# Vacuole proteome of Saccharomyces cerevisiae lacking the dynamin Vps1 compared with wild type

Vps1 is a dynamin-like GTPase in budding yeast that acts in the retrieval of proteins from endosomes back to the trans-Golgi network, including the retromer route used by the carboxypeptidase Y receptor Vps10. Without it, proteins that would normally be recycled can be carried on to the vacuole, the yeast counterpart of the lysosome. Vacuoles were purified from spheroplasts of wild-type and vps1 deletion cells by flotation on a Ficoll step gradient and then analysed by label-free proteomics.

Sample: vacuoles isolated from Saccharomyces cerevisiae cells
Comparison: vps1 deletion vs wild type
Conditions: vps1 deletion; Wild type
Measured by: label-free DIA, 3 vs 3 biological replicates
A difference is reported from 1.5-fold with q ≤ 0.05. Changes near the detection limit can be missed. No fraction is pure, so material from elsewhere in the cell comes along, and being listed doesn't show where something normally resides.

Of 3720 proteins tested, 93 were higher and 9 lower in “vps1 deletion” than in “Wild type”.

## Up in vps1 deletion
gene_name	name	fold_change	consistent_replicates
GSC2	1,3-beta-glucan synthase component GSC2	18x	3/3
YTP1	Protein YTP1	13x	3/3
SMF1	Manganese transporter SMF1	8.1x	3/3
SYN8	Syntaxin-8	7.4x	3/3
STE13	Dipeptidyl aminopeptidase A	6.6x	3/3
RCR1	Protein RCR1	6.5x	3/3
SMF2	Manganese transporter SMF2	6.2x	3/3
FRE5	Ferric reductase transmembrane component 5	5.9x	3/3
TVP18	Golgi apparatus membrane protein TVP18	5.6x	3/3
ECM27	Protein ECM27	5.6x	3/3
YOR292C	Vacuolar membrane protein YOR292C	5.6x	3/3
CCC2	Copper-transporting ATPase	5.4x	3/3
COS6	Protein COS6	5.2x	3/3
ARN1	Siderophore iron transporter ARN1	5.1x	3/3
MVP1	Sorting nexin MVP1	5.1x	3/3
SUR1	Mannosyl phosphorylinositol ceramide synthase SUR1	5x	3/3
AIM14	Probable metalloreductase AIM14	5x	3/3
TVP38	Golgi apparatus membrane protein TVP38	4.9x	3/3
HNM1	Choline transporter	4.8x	3/3
ATX2	Metal homeostasis factor ATX2	4.8x	3/3
MNT4	Probable alpha-1,3-mannosyltransferase MNT4	4.4x	3/3
STV1	V-type proton ATPase subunit a, Golgi isoform	4.3x	3/3
UIP3	ULP1-interacting protein 3	4.3x	3/3
NEO1	Phospholipid-transporting ATPase NEO1	4.3x	3/3
PTM1	Membrane protein PTM1	4.3x	3/3
COS10	Protein COS10	4.2x	3/3
DNF3	Probable phospholipid-transporting ATPase DNF3	4.2x	3/3
VPS68	Vacuolar protein sorting-associated protein 68	4.1x	3/3
PRM5	Pheromone-regulated membrane protein 5	4x	3/3
SNA3	Protein SNA3	4x	3/3
AMS1	Alpha-mannosidase	4x	3/3
YIP5	Protein YIP5	3.9x	3/3
PLB1	Lysophospholipase 1	3.9x	3/3
MRL1	Mannose 6-phosphate receptor-like protein 1	3.9x	3/3
YNR048W	Phospholipid-transporting ATPase accessory subunit CRF1	3.8x	3/3
YMR253C	Uncharacterized membrane protein YMR253C	3.8x	3/3
AVT5	Vacuolar amino acid transporter 5	3.8x	3/3
TLG1	t-SNARE affecting a late Golgi compartment protein 1	3.7x	3/3
COS7	Protein COS7	3.7x	3/3
YMD8	Putative nucleotide-sugar transporter YMD8	3.7x	3/3
YMR155W	Uncharacterized membrane protein YMR155W	3.7x	3/3
BSC6	Bypass of stop codon protein 6	3.6x	3/3
AKR1	Palmitoyltransferase AKR1	3.6x	3/3
PUN1	Protein PUN1	3.6x	3/3
TVP23	Golgi apparatus membrane protein TVP23	3.5x	3/3
PEP1	Vacuolar protein sorting/targeting protein VPS10	3.4x	3/3
YIL067C	Uncharacterized protein YIL067C	3.4x	3/3
MDR1	GTPase-activating protein GYP2	3.4x	3/3
TPN1	Vitamin B6 transporter TPN1	3.2x	3/3
PRM4	Pheromone-regulated membrane protein 4	3.2x	3/3
PRB1	Cerevisin	3.1x	3/3
YOR385W	Uncharacterized protein YOR385W	3.1x	3/3
AVT2	Vacuolar amino acid transporter 2	3.1x	3/3
YIP4	Protein YIP4	3.1x	3/3
BGL2	Glucan 1,3-beta-glucosidase	3.1x	3/3
COS2/COS3	Protein COS2	3x	3/3
BAP3	Valine amino-acid permease	3x	3/3
PMC1	Calcium-transporting ATPase 2	3x	3/3
CAN1	Arginine permease CAN1	2.9x	3/3
TMS1	Membrane protein TMS1	2.9x	3/3
YPS1	Aspartic proteinase 3	2.9x	3/3
YGP1	Protein YGP1	2.9x	3/3
HSP150	Cell wall mannoprotein HSP150	2.9x	3/3
SSO1	Protein SSO1	2.9x	3/3
RBD2	Rhomboid-type serine protease 2	2.8x	3/3
CHS1	Chitin synthase 1	2.8x	3/3
CIS3	Cell wall mannoprotein CIS3	2.7x	3/3
MUP1	High-affinity methionine permease	2.7x	3/3
BAP2	Leu/Val/Ile amino-acid permease	2.7x	3/3
YBR287W	Uncharacterized transporter YBR287W	2.7x	3/3
DNF1	Phospholipid-transporting ATPase DNF1	2.7x	3/3
PMR1	Calcium-transporting ATPase 1	2.7x	3/3
RCR2	Protein RCR2	2.6x	3/3
DRS2	Phospholipid-transporting ATPase DRS2	2.5x	3/3
ITR1	Myo-inositol transporter 1	2.5x	3/3
FCY21	Purine-cytosine permease FCY21	2.5x	3/3
IPT1	Inositolphosphotransferase 1	2.4x	3/3
LEM3	Phospholipid-transporting ATPase accessory subunit LEM3	2.4x	3/3
GEF1	Anion/proton exchange transporter GEF1	2.4x	3/3
DNF2	Phospholipid-transporting ATPase DNF2	2.4x	3/3
CDC50	Phospholipid-transporting ATPase accessory subunit CDC50	2.4x	3/3
CHS2	Chitin synthase 2	2.3x	3/3
KTR1	Alpha-1,2 mannosyltransferase KTR1	2.3x	3/3
EXG1	Glucan 1,3-beta-glucosidase I/II	2.3x	3/3
KHA1	K(+)/H(+) antiporter 1	2.3x	3/3
LPP1	Lipid phosphate phosphatase 1	2.3x	3/3
OCH1	Initiation-specific alpha-1,6-mannosyltransferase	2.2x	3/3

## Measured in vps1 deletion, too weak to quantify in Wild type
gene_name	name	replicates_detected
PHM7	Phosphate metabolism protein 7	3/3
ARN2	Siderophore iron transporter ARN2	3/3
PHO89	Phosphate permease PHO89	3/3
COS1	Protein COS1	3/3
YPT53	GTP-binding protein YPT53	3/3
HES1	Oxysterol-binding protein homolog 5	3/3

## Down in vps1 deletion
gene_name	name	fold_change	consistent_replicates
PDR15	ATP-dependent permease PDR15	4.9x	3/3
KEX2	Kexin	4.4x	3/3
PRC1	Carboxypeptidase Y	4.4x	3/3
BTN2	Protein BTN2	3.1x	2/2
NBR9	Endonuclease NBR9	2.9x	3/3
BRE5	UBP3-associated protein BRE5	2.6x	3/3
EIS1	Eisosome protein 1	2.5x	3/3
YGR130C	Uncharacterized protein YGR130C	2.5x	3/3

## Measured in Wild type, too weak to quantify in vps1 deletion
gene	protein_name	replicates_detected
DYN3	Cytoplasmic dynein intermediate light chain DYN3	3/3

Many of the proteins more abundant in mutant vacuoles normally reside in the Golgi or endosomes, or cycle through them. Examples include the SNARE Syn8, the sorting nexin Mvp1, Golgi membrane proteins such as Tvp18, Tvp38 and the Golgi V-ATPase subunit Stv1, and metal and nutrient transporters such as Smf1, Smf2, Ccc2 and Can1. The drop in carboxypeptidase Y (PRC1) fits the known mis-sorting of this soluble hydrolase in vps mutants, and vacuoles prepared by flotation can carry some material from other membranes.